**Mus musculus Insl5, Insulin-like peptide INSL5 [Q9WUG6]**

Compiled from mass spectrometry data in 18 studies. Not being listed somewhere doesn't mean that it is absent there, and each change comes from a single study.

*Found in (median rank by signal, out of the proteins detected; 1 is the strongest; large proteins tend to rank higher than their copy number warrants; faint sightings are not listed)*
* large intestine	no. 1000 of 7300 (1 study)
* intestinal crypts	no. 960 of 4100 (1 study)
* colon epithelium (Mus musculus with Citrobacter rodentium)	no. 1500 of 6300 (1 study)
* colon epithelial cells	no. 1700 of 6800 (3 studies, 1200 to 1900)
* colon	no. 1600 of 4100 (8 studies, middle half 1100 to 2000)
* intestinal epithelial cells	no. 2200 of 7300 (1 study)
* distal colon	no. 2200 of 6000 (1 study)

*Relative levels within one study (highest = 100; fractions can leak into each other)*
* large intestine 100

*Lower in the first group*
* colon of adult C57BL/6 mice | DSS-induced colitis vs healthy control | 3.7x (n=2)
* EpCAM+ colonic epithelial cells sorted from distal colon of C57BL/6 mice | C. rodentium-attached vs non-attached cells, wild-type infection at 6 dpi | 2.2x (n=3)

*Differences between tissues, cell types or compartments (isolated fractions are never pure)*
* Mus musculus | distal vs proximal colon epithelium | quantified only in distal colon (n=4)